Caenorhabditis elegans UDP-glucose 6-dehydrogenase (sqv-4)

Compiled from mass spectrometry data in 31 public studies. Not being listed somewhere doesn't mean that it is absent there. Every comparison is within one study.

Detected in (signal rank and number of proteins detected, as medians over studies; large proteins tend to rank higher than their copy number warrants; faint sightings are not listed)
- embryo; no. 180 of 1900 (1 study)
- whole animal; no. 650 of 4700 (4 studies, 280 to 660)
- whole body; no. 740 of 5100 (9 studies, middle half 580 to 740)
- whole organism; no. 680 of 4100 (6 studies, 520 to 1000)
- whole worm; no. 410 of 1400 (1 study)
- gravid adult; no. 680 of 3400 (1 study)
- dauer larva; no. 680 of 3100 (1 study)
- gonad; no. 710 of 2500 (1 study)
- larva; no. 830 of 3300 (1 study)
- young adult; no. 1100 of 4900 (3 studies, 460 to 1200)
- L4 larva; no. 1000 of 3800 (2 studies, 970 to 1000)
- adult worm; no. 970 of 2100 (1 study)
- intestine; no. 1100 of 2100 (1 study)

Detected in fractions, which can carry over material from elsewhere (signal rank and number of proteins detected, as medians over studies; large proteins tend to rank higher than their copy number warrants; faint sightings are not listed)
- whole animal, insoluble fraction; no. 320 of 3900 (1 study)
- whole-animal lysate, insoluble fraction; no. 460 of 2700 (1 study)
- whole-animal lysate, soluble fraction; no. 860 of 4000 (1 study)

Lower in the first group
- adult day 10 vs adult day 1, in single whole adult Caenorhabditis elegans worms: 1.9x (n=10)

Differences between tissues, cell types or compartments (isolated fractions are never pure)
- gonad vs intestine, tissue pooled from five worms, in Caenorhabditis elegans: 3.2x higher (n=4)